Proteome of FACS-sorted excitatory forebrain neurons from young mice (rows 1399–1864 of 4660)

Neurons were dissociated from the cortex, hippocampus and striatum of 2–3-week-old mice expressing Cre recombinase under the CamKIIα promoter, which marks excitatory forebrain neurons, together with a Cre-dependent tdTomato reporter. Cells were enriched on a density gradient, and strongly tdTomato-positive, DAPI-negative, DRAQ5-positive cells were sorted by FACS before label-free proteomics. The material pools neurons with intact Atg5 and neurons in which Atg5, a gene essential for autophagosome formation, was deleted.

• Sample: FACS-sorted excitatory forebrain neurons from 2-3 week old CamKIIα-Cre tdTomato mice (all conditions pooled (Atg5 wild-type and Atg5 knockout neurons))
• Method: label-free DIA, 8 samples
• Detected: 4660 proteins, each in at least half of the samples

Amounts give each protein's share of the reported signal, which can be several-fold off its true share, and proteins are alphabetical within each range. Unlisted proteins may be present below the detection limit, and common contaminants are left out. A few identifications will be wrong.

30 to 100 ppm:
• ATP-binding cassette sub-family B member 6 (Abcb6)
• Medium-chain specific acyl-CoA dehydrogenase, mitochondrial (Acadm)
• Short/branched chain specific acyl-CoA dehydrogenase, mitochondrial (Acadsb)
• Very long-chain specific acyl-CoA dehydrogenase, mitochondrial (Acadvl)
• Golgi resident protein GCP60 (Acbd3)
• Acyl-coenzyme A thioesterase 13 (Acot13)
• Low molecular weight phosphotyrosine protein phosphatase (Acp1)
• Long-chain-fatty-acid--CoA ligase ACSBG1 (Acsbg1)
• Fatty acid CoA ligase Acsl3 (Acsl3)
• Acetyl-coenzyme A synthetase, cytoplasmic (Acss2)
• Actin-like protein 6A (Actl6a)
• Alpha-actinin-2 (Actn2)
• Activity-dependent neuroprotector homeobox protein (Adnp)
• ADP-ribosylhydrolase ARH3 (Adprs)
• Adenylosuccinate synthetase isozyme 1 (Adss1)
• Adenylosuccinate synthetase isozyme 2 (Adss2)
• Mitochondrial inner membrane m-AAA protease component AFG3L2 (Afg3l2)
• Arf-GAP with GTPase, ANK repeat and PH domain-containing protein 2 (Agap2)
• 1-acyl-sn-glycerol-3-phosphate acyltransferase alpha (Agpat1)
• 1-acyl-sn-glycerol-3-phosphate acyltransferase delta (Agpat4)
• AH receptor-interacting protein (Aip)
• GTP:AMP phosphotransferase AK3, mitochondrial (Ak3)
• A-kinase anchor protein 5 (Akap5)
• Delta-1-pyrroline-5-carboxylate dehydrogenase, mitochondrial (Aldh4a1)
• Alpha-aminoadipic semialdehyde dehydrogenase (Aldh7a1)
• 4-trimethylaminobutyraldehyde dehydrogenase (Aldh9a1)
• Dol-P-Glc:Glc(2)Man(9)GlcNAc(2)-PP-Dol alpha-1,2-glucosyltransferase (Alg10b)
• AMP deaminase 2 (Ampd2)
• Anaphase-promoting complex subunit 2 (Anapc2)
• Ankyrin-2 (Ank2)
• Ankyrin repeat domain-containing protein 17 (Ankrd17)
• Annexin A11 (Anxa11)
• Annexin A6 (Anxa6)
• AP-3 complex subunit delta-1 (Ap3d1)
• Rho guanine nucleotide exchange factor 7 (Arhgef7)
• AT-rich interactive domain-containing protein 1B (Arid1b)
• Armadillo repeat-containing protein 10 (Armc10)
• Armadillo repeat-containing protein 8 (Armc8)
• Actin-related protein 2/3 complex subunit 3 (Arpc3)
• Arpin (Arpin)
• Adipocyte-related X-chromosome expressed sequence 1 (Arxes1/Arxes2)
• Asparagine synthetase [glutamine-hydrolyzing] (Asns)
• ATPase family AAA domain-containing protein 3A (Atad3a)
• Atlastin-2 (Atl2)
• Endoplasmic reticulum transmembrane helix translocase (Atp13a1)
• Plasma membrane calcium-transporting ATPase 4 (Atp2b4)
• Renin receptor (Atp6ap2)
• Ataxin-2 (Atxn2)
• Beta-1,3-galactosyltransferase 6 (B3galt6)
• Galactosylgalactosylxylosylprotein 3-beta-glucuronosyltransferase 3 (B3gat3)
• Large proline-rich protein BAG6 (Bag6)
• Brain acid soluble protein 1 (Basp1)
• Biliverdin reductase A (Blvra)
• Basic helix-loop-helix ARNT-like protein 1 (Bmal1)
• Serine hydrolase BPHL (Bphl)
• Bromodomain-containing protein 4 (Brd4)
• Basigin (Bsg)
• Phospholipid transfer protein C2CD2L (C2cd2l)
• Calcium-binding protein 39 (Cab39)
• Calretinin (Calb2)
• Calpain-2 catalytic subunit (Capn2)
• Catalase (Cat)
• CD2 antigen cytoplasmic tail-binding protein 2 (Cd2bp2)
• Leukocyte surface antigen CD47 (Cd47)
• Cell division cycle protein 23 homolog (Cdc23)
• Pre-mRNA-processing factor 17 (Cdc40)
• Parafibromin (Cdc73)
• Cyclin-dependent kinase 11B (Cdk11b)
• Protein CDV3 (Cdv3)
• CUGBP Elav-like family member 4 (Celf4)
• Cilia- and flagella-associated protein 20 (Cfap20)
• Cofilin-2 (Cfl2)
• Chromosome alignment-maintaining phosphoprotein 1 (Champ1)
• Charged multivesicular body protein 3 (Chmp3)
• Chromatin target of PRMT1 protein (Chtop)
• Calsyntenin-1 (Clstn1)
• Clathrin light chain B (Cltb)
• Clustered mitochondria protein homolog (Cluh)
• Connector enhancer of kinase suppressor of ras 2 (Cnksr2)
• CCR4-NOT transcription complex subunit 3 (Cnot3)
• Cytochrome c oxidase subunit 5B, mitochondrial (Cox5b)
• Carboxypeptidase E (Cpe)
• Cleavage and polyadenylation specificity factor subunit 1 (Cpsf1)
• Palmitoyl thioesterase CPT1C (Cpt1c)
• Crooked neck-like protein 1 (Crnkl1)
• Lambda-crystallin homolog (Cryl1)
• Casein kinase I isoform alpha (Csnk1a1)
• Casein kinase I isoform delta (Csnk1d/Csnk1e)
• RNA polymerase-associated protein CTR9 homolog (Ctr9)
• Cullin-1 (Cul1)
• Cullin-3 (Cul3)
• Copper homeostasis protein cutC homolog (Cutc)
• Cytochrome b5 type B (Cyb5b)
• Cytohesin-2 (Cyth2)
• Drebrin (Dbn1)
• Drebrin-like protein (Dbnl)
• DDB1- and CUL4-associated factor 5 (Dcaf5)
• DDB1- and CUL4-associated factor 7 (Dcaf7)
• Dynactin subunit 3 (Dctn3)
• Dynactin subunit 4 (Dctn4)
• Neuronal migration protein doublecortin (Dcx)
• Nucleolar RNA helicase 2 (Ddx21)
• Density-regulated protein (Denr)
• Dehydrogenase/reductase SDR family member 1 (Dhrs1)
• Dehydrogenase/reductase SDR family member 7 (Dhrs7)
• ATP-dependent DNA/RNA helicase DHX36 (Dhx36)
• Disks large homolog 1 (Dlg1)
• Dematin (Dmtn)
• DmX-like protein 2 (Dmxl2)
• DnaJ homolog subfamily B member 14 (Dnajb14)
• DnaJ homolog subfamily B member 5 (Dnajb5)
• DnaJ homolog subfamily C member 10 (Dnajc10)
• DnaJ homolog subfamily C member 11 (Dnajc11)
• DnaJ homolog subfamily C member 16 (Dnajc16)
• Auxilin (Dnajc6)
• DnaJ homolog subfamily C member 7 (Dnajc7)
• Dynamin-3 (Dnm3)
• DNA (cytosine-5)-methyltransferase 3A (Dnmt3a)
• Zinc finger protein neuro-d4 (Dpf1)
• Dolichol-phosphate mannosyltransferase subunit 1 (Dpm1)
• Dipeptidyl peptidase 3 (Dpp3)
• 3-beta-hydroxysteroid-Delta(8),Delta(7)-isomerase (Ebp)
• Proteasome adapter and scaffold protein ECM29 (Ecpas)
• Early endosome antigen 1 (Eea1)
• Translation initiation factor eIF2B subunit delta (Eif2b4)
• Translation initiation factor eIF2B subunit epsilon (Eif2b5)
• Eukaryotic translation initiation factor 3 subunit F (Eif3f)
• Eukaryotic translation initiation factor 3 subunit J-A (Eif3j1/Eif3j2)
• Endosome/lysosome-associated apoptosis and autophagy regulator 1 (Elapor1)
• Elongator complex protein 1 (Elp1)
• Echinoderm microtubule-associated protein-like 6 (Eml6)
• Endonuclease domain-containing 1 protein (Endod1)
• Enolase-phosphatase E1 (Enoph1)
• Histone acetyltransferase p300 (Ep300/Crebbp)
• Epsin-1 (Epn1)
• Erlin-1 (Erlin1)
• Exocyst complex component 4 (Exoc4)
• Exocyst complex component 7 (Exoc7)
• Nuclease EXOG, mitochondrial (Exog)
• Exosome complex component RRP43 (Exosc8)
• Protein FAM234B (Fam234b)
• Protein FAM3C (Fam3c)
• Mitochondrial fission 1 protein (Fis1)
• Forkhead box protein G1 (Foxg1)
• Forkhead box protein K2 (Foxk2)
• Protein furry homolog (Fry)
• Glucose-6-phosphate 1-dehydrogenase X (G6pdx)
• Gamma-aminobutyric acid receptor subunit alpha-2 (Gabra2)
• Galactose-3-O-sulfotransferase 3 (Gal3st3)
• Galactocerebrosidase (Galc)
• Polypeptide N-acetylgalactosaminyltransferase 16 (Galnt16)
• Polypeptide N-acetylgalactosaminyltransferase 2 (Galnt2)
• Trifunctional purine biosynthetic protein adenosine-3 (Gart)
• Lysosomal acid glucosylceramidase (Gba1)
• Gem-associated protein 5 (Gemin5)
• Guided entry of tail-anchored proteins factor 1 (Get1)
• GDP-L-fucose synthase (Gfus)
• GRB10-interacting GYF protein 2 (Gigyf2)
• ARF GTPase-activating protein GIT1 (Git1)
• GMP reductase 1 (Gmpr)
• Guanine nucleotide-binding protein subunit alpha-11 (Gna11)
• Guanine nucleotide-binding protein G(i) subunit alpha-1 (Gnai1)
• Guanine nucleotide-binding protein G(I)/G(S)/G(T) subunit beta-2 (Gnb2)
• Guanine nucleotide-binding protein subunit beta-5 (Gnb5)
• N-acetylglucosamine-6-sulfatase (Gns)
• Golgin subfamily A member 2 (Golga2)
• G protein-regulated inducer of neurite outgrowth 1 (Gprin1)
• Phospholipid hydroperoxide glutathione peroxidase GPX4 (Gpx4)
• Glyoxylate reductase/hydroxypyruvate reductase (Grhpr)
• GrpE protein homolog 1, mitochondrial (Grpel1)
• Glycogen synthase kinase-3 alpha (Gsk3a)
• Eukaryotic peptide chain release factor GTP-binding subunit ERF3A (Gspt1)
• Eukaryotic peptide chain release factor GTP-binding subunit ERF3B (Gspt2/Gspt1)
• Glutathione reductase, mitochondrial (Gsr)
• General transcription factor IIF subunit 1 (Gtf2f1)
• General transcription factor 3C polypeptide 4 (Gtf3c4)
• GTP-binding protein 1 (Gtpbp1)
• Guanylate cyclase soluble subunit beta-1 (Gucy1b1)
• Beta-glucuronidase (Gusb)
• Intracellular hyaluronan-binding protein 4 (Habp4)
• Beta-hexosaminidase subunit alpha (Hexa)
• Hepatocyte growth factor-regulated tyrosine kinase substrate (Hgs)
• Signal peptide peptidase (Hm13)
• High mobility group protein 20A (Hmg20a)
• Homer protein homolog 1 (Homer1)
• GTPase HRas (Hras)
• Inactive hydroxysteroid dehydrogenase-like protein 1 (Hsdl1)
• E3 ubiquitin-protein ligase HUWE1 (Huwe1)
• Isoleucine--tRNA ligase, mitochondrial (Iars2)
• Isocitrate dehydrogenase [NADP], mitochondrial (Idh2)
• Isopentenyl-diphosphate Delta-isomerase 1 (Idi1)
• Cation-independent mannose-6-phosphate receptor (Igf2r)
• Protein IMPACT (Impact)
• Inosine-5'-monophosphate dehydrogenase 2 (Impdh2)
• Inverted formin-2 (Inf2)
• Integrator complex subunit 11 (Ints11)
• Importin-5 (Ipo5)
• Isochorismatase domain-containing protein 1 (Isoc1)
• Integral membrane protein 2B (Itm2b)
• Protein IWS1 homolog (Iws1)
• Kelch repeat and BTB domain-containing protein 11 (Kbtbd11)
• Potassium voltage-gated channel subfamily B member 1 (Kcnb1)
• Kinesin-like protein KIF21A (Kif21a)
• Kinesin-like protein KIF2A (Kif2a)
• Kinesin light chain 2 (Klc2)
• Importin subunit alpha-5 (Kpna1)
• GTPase KRas (Kras)
• Serine beta-lactamase-like protein LACTB, mitochondrial (Lactb)
• La-related protein 4B (Larp4b)
• LIM and SH3 domain protein 1 (Lasp1)
• Delta(14)-sterol reductase LBR (Lbr)
• LIM domain-binding protein 1 (Ldb1)
• Protein lin-7 homolog C (Lin7c)
• Leucyl-cystinyl aminopeptidase (Lnpep)
• Lysophospholipid acyltransferase LPCAT4 (Lpcat4)
• Protein LSM14 homolog A (Lsm14a)
• Putative RNA-binding protein Luc7-like 1 (Luc7l)
• Amine oxidase [flavin-containing] B (Maob)
• Dual specificity mitogen-activated protein kinase kinase 4 (Map2k4)
• MAP6 domain-containing protein 1 (Map6d1)
• MAP7 domain-containing protein 1 (Map7d1)
• Serine/threonine-protein kinase MARK2 (Mark2)
• Methyl-CpG-binding domain protein 3 (Mbd3)
• NADP-dependent malic enzyme (Me1)
• Homeobox protein Meis2 (Meis2/Meis3)
• Mesoderm-specific transcript protein (Mest)
• Methionine aminopeptidase 2 (Metap2)
• Microfibrillar-associated protein 1A (Mfap1a/Mfap1b)
• Mitofusin-2 (Mfn2)
• Calcium uptake protein 1, mitochondrial (Micu1)
• Mannose-P-dolichol utilization defect 1 protein (Mpdu1)
• Moesin (Msn)
• Microtubule cross-linking factor 3 (Mtcl3)
• Exosome RNA helicase MTR4 (Mtrex)
• Metaxin-1 (Mtx1)
• Myeloid-derived growth factor (Mydgf)
• N-alpha-acetyltransferase 10 (Naa10)
• N-alpha-acetyltransferase 25, NatB auxiliary subunit (Naa25)
• N-alpha-acetyltransferase 50 (Naa50)
• NGFI-A-binding protein 2 (Nab2)
• N-acetylneuraminate-9-phosphate synthase (Nans)
• Neurocalcin-delta (Ncald)
• Protein NDRG2 (Ndrg2)
• Protein NDRG3 (Ndrg3)
• NADH dehydrogenase [ubiquinone] 1 alpha subcomplex subunit 12 (Ndufa12)
• NADH dehydrogenase [ubiquinone] 1 alpha subcomplex subunit 8 (Ndufa8)
• NADH dehydrogenase [ubiquinone] 1 beta subcomplex subunit 5, mitochondrial (Ndufb5)
• NADH dehydrogenase [ubiquinone] 1 subunit C2 (Ndufc2)
• NADH dehydrogenase [ubiquinone] iron-sulfur protein 8, mitochondrial (Ndufs8)
• E3 ubiquitin-protein ligase NEDD4 (Nedd4)
• Neurofilament light polypeptide (Nefl)
• Neurofilament medium polypeptide (Nefm)
• Nuclear factor 1 B-type (Nfib)
• Cysteine desulfurase (Nfs1)
• NIF3-like protein 1 (Nif3l1)
• NF-kappa-B-repressing factor (Nkrf)
• Neuronal pentraxin-1 (Nptx1)
• Glucocorticoid receptor (Nr3c1)
• Nurim (Nrm)
• NudC domain-containing protein 1 (Nudcd1)
• Diphosphoinositol polyphosphate phosphohydrolase 2 (Nudt4)
• Nuclear pore complex protein Nup133 (Nup133)
• Nuclear pore complex protein Nup155 (Nup155)
• Nuclear pore complex protein Nup214 (Nup214)
• Nucleoporin Nup37 (Nup37)
• OCIA domain-containing protein 1 (Ociad1)
• Optic atrophy 3 protein homolog (Opa3)
• Oxysterol-binding protein-related protein 8 (Osbpl8)
• RNA polymerase II-associated factor 1 homolog (Paf1)
• Bifunctional phosphoribosylaminoimidazole carboxylase/phosphoribosylaminoimidazole succinocarboxamide synthetase (Paics)
• Polyadenylate-binding protein-interacting protein 1 (Paip1)
• Serine/threonine-protein kinase PAK 1 (Pak1)
• Protein PBDC1 (Pbdc1)
• Pre-B-cell leukemia transcription factor 1 (Pbx1)
• Pre-B-cell leukemia transcription factor 2 (Pbx2/Pbx1)
• Propionyl-CoA carboxylase alpha chain, mitochondrial (Pcca)
• mRNA (2'-O-methyladenosine-N(6)-)-methyltransferase (Pcif1)
• Proliferating cell nuclear antigen (Pcna)
• PEST proteolytic signal-containing nuclear protein (Pcnp)
• Programmed cell death protein 10 (Pdcd10)
• Programmed cell death 6-interacting protein (Pdcd6ip)
• Dual specificity calcium/calmodulin-dependent 3',5'-cyclic nucleotide phosphodiesterase 1A (Pde1a)
• [Pyruvate dehydrogenase (acetyl-transferring)] kinase isozyme 2, mitochondrial (Pdk2)
• [Pyruvate dehydrogenase (acetyl-transferring)] kinase isozyme 3, mitochondrial (Pdk3)
• Sister chromatid cohesion protein PDS5 homolog B (Pds5b)
• Astrocytic phosphoprotein PEA-15 (Pea15)
• Prefoldin subunit 2 (Pfdn2)
• Membrane-associated progesterone receptor component 2 (Pgrmc2)
• Lysine-specific demethylase PHF2 (Phf2)
• PHD finger protein 20-like protein 1 (Phf20l1)
• PHD finger-like domain-containing protein 5A (Phf5a)
• Histone lysine demethylase PHF8 (Phf8/Phf2)
• Phosphatidylinositol-binding clathrin assembly protein (Picalm)
• GPI-anchor transamidase component PIGT (Pigt)
• Phosphatidylinositol 4-phosphate 5-kinase type-1 gamma (Pip5k1c)
• Membrane-associated phosphatidylinositol transfer protein 1 (Pitpnm1)
• Serine/threonine-protein kinase N1 (Pkn1)
• Lysosomal phospholipase A and acyltransferase (Pla2g15)
• Phospholipase A-2-activating protein (Plaa)
• Pleiotropic regulator 1 (Plrg1)
• Mitochondrial-processing peptidase subunit alpha (Pmpca)
• Mitochondrial-processing peptidase subunit beta (Pmpcb)
• Protein O-glucosyltransferase 1 (Poglut1)
• Pogo transposable element with ZNF domain (Pogz)
• DNA polymerase beta (Polb)
• Polymerase delta-interacting protein 3 (Poldip3)
• DNA-directed RNA polymerases I, II, and III subunit RPABC3 (Polr2h)
• Peptidyl-prolyl cis-trans isomerase-like 4 (Ppil4)
• Protein phosphatase 1E (Ppm1e)
• Protein phosphatase 1 regulatory subunit 1B (Ppp1r1b)
• Protein phosphatase 1 regulatory subunit 21 (Ppp1r21)
• Nuclear inhibitor of protein phosphatase 1 (Ppp1r8)
• Serine/threonine-protein phosphatase 2A 56 kDa regulatory subunit gamma isoform (Ppp2r5c)
• Polyglutamine-binding protein 1 (Pqbp1)
• Lysosomal Pro-X carboxypeptidase (Prcp)
• Peroxiredoxin-4 (Prdx4)
• Prolyl endopeptidase (Prep)
• cAMP-dependent protein kinase catalytic subunit beta (Prkacb)
• Protein kinase C epsilon type (Prkce)
• Pre-mRNA-processing factor 39 (Prpf39)
• Phosphoribosyl pyrophosphate synthase-associated protein 2 (Prpsap2)
• Proteasome activator complex subunit 1 (Psme1)
• Phosphatidylserine synthase 2 (Ptdss2)
• Tyrosine-protein phosphatase non-receptor type 1 (Ptpn1)
• Pumilio homolog 2 (Pum2)
• Pyrroline-5-carboxylate reductase 2 (Pycr2)
• Partner of Y14 and mago (Pym1)
• Ras-related protein Rab-1B (Rab1b)
• Ras-related protein Rab-33B (Rab33b)
• Rab-like protein 6 (Rabl6)
• UV excision repair protein RAD23 homolog A (Rad23a/Rad23b)
• RNA-binding Raly-like protein (Ralyl)
• Rap guanine nucleotide exchange factor 2 (Rapgef2)
• Retinoblastoma-binding protein 5 (Rbbp5)
• RNA binding protein fox-1 homolog 2 (Rbfox2/Rbfox1)
• RNA-binding protein 10 (Rbm10)
• RNA-binding protein 12B-B (Rbm12b2/Rbm12b1)
• RNA-binding protein 15 (Rbm15)
• RNA-binding protein 4 (Rbm4/Rbm4b)
• RNA-binding protein 5 (Rbm5)
• Protein RER1 (Rer1)
• Oligoribonuclease, mitochondrial (Rexo2)
• Transcription factor RFX3 (Rfx3)
• GTP-binding protein Rheb (Rheb)
• Rho-related GTP-binding protein RhoB (Rhob)
• Mitochondrial Rho GTPase 1 (Rhot1)
• Ribosomal oxygenase 1 (Riox1)
• Regulator of microtubule dynamics protein 3 (Rmdn3)
• E3 ubiquitin-protein ligase BRE1A (Rnf20)
• RING finger protein 214 (Rnf214)
• Rho-associated protein kinase 2 (Rock2)
• Replication protein A 70 kDa DNA-binding subunit (Rpa1)
• Replication protein A 32 kDa subunit (Rpa2)
• Regulation of nuclear pre-mRNA domain-containing protein 1B (Rprd1b)
• Small ribosomal subunit protein eS21 (Rps21)
• Ras-related GTP-binding protein D (Rragd/Rragc)
• RWD domain-containing protein 1 (Rwdd1)
• Scaffold attachment factor B2 (Safb2)
• Histone deacetylase complex subunit SAP130 (Sap130)
• U4/U6.U5 tri-snRNP-associated protein 1 (Sart1)
• Protein SCAI (Scai)
• Sec1 family domain-containing protein 1 (Scfd1)
• Sterol carrier protein 2 (Scp2)
• Signal peptidase complex catalytic subunit SEC11C (Sec11c)
• Protein SEC13 homolog (Sec13)
• SEC14-like protein 2 (Sec14l2)
• Translocation protein SEC63 homolog (Sec63)
• Sentrin-specific protease 3 (Senp3)
• Sentrin-specific protease 7 (Senp7)
• Septin-5 (Septin5)
• Septin-8 (Septin8)
• Serpin B6 (Serpinb6)
• Splicing factor 3B subunit 6 (Sf3b6)
• Sideroflexin-5 (Sfxn5)
• Small glutamine-rich tetratricopeptide repeat-containing protein beta (Sgtb)
• Endophilin-B2 (Sh3glb2)
• Serine hydroxymethyltransferase, mitochondrial (Shmt2)
• Serine/threonine-protein kinase SIK3 (Sik3)
• Paired amphipathic helix protein Sin3a (Sin3a)
• Vesicular glutamate transporter 1 (Slc17a7)
• Excitatory amino acid transporter 1 (Slc1a3)
• Tricarboxylate transport protein, mitochondrial (Slc25a1)
• Brain mitochondrial carrier protein 1 (Slc25a14)
• Probable proton-coupled zinc antiporter SLC30A3 (Slc30a3)
• Sarcolemmal membrane-associated protein (Slmap)
• SWI/SNF-related matrix-associated actin-dependent regulator of chromatin subfamily A-like protein 1 (Smarcal1)
• Survival of motor neuron-related-splicing factor 30 (Smndc1)
• Small nuclear ribonucleoprotein F (Snrpf)
• Sorting nexin-1 (Snx1)
• Sorting nexin-12 (Snx12)
• Sorting nexin-2 (Snx2)
• Sortilin-related receptor (Sorl1)
• Signal peptidase complex subunit 3 (Spcs3)
• Spectrin beta chain, erythrocytic (Sptb)
• Sequestosome-1 (Sqstm1)
• Spermidine synthase (Srm)
• Serine racemase (Srr)
• RNA polymerase II subunit A C-terminal domain phosphatase SSU72 (Ssu72)
• Cohesin subunit SA-1 (Stag1)
• Cohesin subunit SA-2 (Stag2)
• Double-stranded RNA-binding protein Staufen homolog 1 (Stau1)
• Double-stranded RNA-binding protein Staufen homolog 2 (Stau2)
• Stromal interaction molecule 1 (Stim1)
• Serine/threonine-protein kinase 32C (Stk32c)
• Syntaxin-12 (Stx12)
• Syntaxin-8 (Stx8)
• SUN domain-containing protein 1 (Sun1)
• Synaptic vesicle glycoprotein 2A (Sv2a)
• Symplekin (Sympk)
• Synapsin-2 (Syn2)
• Nesprin-1 (Syne1)
• G/T mismatch-specific thymine DNA glycosylase (Tdg)
• Tuftelin-interacting protein 11 (Tfip11)
• THO complex subunit 1 (Thoc1)
• THO complex subunit 5 homolog (Thoc5)
• THO complex subunit 6 homolog (Thoc6)
• Rho guanine nucleotide exchange factor TIAM2 (Tiam2)
• Mitochondrial import inner membrane translocase subunit TIM44 (Timm44)
• Mitochondrial import inner membrane translocase subunit TIM50 (Timm50)
• Transmembrane protein 106B (Tmem106b)
• Transmembrane protein 115 (Tmem115)
• Transmembrane protein 230 (Tmem230)
• Trimeric intracellular cation channel type A (Tmem38a)
• Transmembrane protein 65 (Tmem65)
• TOM1-like protein 2 (Tom1l2)
• Mitochondrial import receptor subunit TOM20 homolog (Tomm20)
• Mitochondrial import receptor subunit TOM40 homolog (Tomm40)
• Torsin-1A-interacting protein 1 (Tor1aip1)
• Tropomyosin alpha-1 chain (Tpm1)
• Tripeptidyl-peptidase 2 (Tpp2)
• Tubulin polymerization-promoting protein family member 3 (Tppp3)
• Heat shock protein 75 kDa, mitochondrial (Trap1)
• Trafficking protein particle complex subunit 5 (Trappc5)
• Tripartite motif-containing protein 46 (Trim46)
• Tumor susceptibility gene 101 protein (Tsg101)
• Translin-associated protein X (Tsnax)
• Thiosulfate sulfurtransferase (Tst)
• NEDD8-activating enzyme E1 catalytic subunit (Uba3)
• Ubiquitin-associated protein 2-like (Ubap2l)
• Ubiquitin-conjugating enzyme E2 L3 (Ube2l3)
• (E3-independent) E2 ubiquitin-conjugating enzyme UBE2O (Ube2o)
• UBX domain-containing protein 1 (Ubxn1)
• UBX domain-containing protein 2B (Ubxn2b)
• Uridine-cytidine kinase 1 (Uck1)
• Ubiquitin recognition factor in ER-associated degradation protein 1 (Ufd1)
• UTP--glucose-1-phosphate uridylyltransferase (Ugp2)
• Upstream stimulatory factor 2 (Usf2)
• Ubiquitin carboxyl-terminal hydrolase 11 (Usp11)
• Vacuolar ATPase assembly protein VMA12 (Vma12)
• Vacuolar protein sorting-associated protein 29 (Vps29)
• Vacuolar protein sorting-associated protein 51 homolog (Vps51)
• Vacuolar protein sorting-associated protein 52 homolog (Vps52)
• Vacuolar protein sorting-associated protein VTA1 homolog (Vta1)
• Actin nucleation-promoting factor WASL (Wasl)
• WD repeat-containing protein 13 (Wdr13)
• WD repeat-containing protein 18 (Wdr18)
• pre-mRNA 3' end processing protein WDR33 (Wdr33)
• WD repeat-containing protein 5 (Wdr5)
• Pre-mRNA-splicing factor SYF1 (Xab2)
• Xaa-Pro aminopeptidase 1 (Xpnpep1)
• DNA repair protein XRCC1 (Xrcc1)
• 5'-3' exoribonuclease 2 (Xrn2)
• YTH domain-containing protein 1 (Ythdc1)
• YTH domain-containing family protein 1 (Ythdf1)
• Transcriptional repressor protein YY1 (Yy1)
• Zinc finger protein 148 (Znf148)